# Glycocholenic acid sulfate

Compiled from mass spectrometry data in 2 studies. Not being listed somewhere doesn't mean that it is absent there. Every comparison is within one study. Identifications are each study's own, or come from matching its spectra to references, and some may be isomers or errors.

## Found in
* blood serum (Homo sapiens): 2 studies
* blood plasma (Homo sapiens): 1 study
* blood serum (Homo sapiens with Plasmodium falciparum): 1 study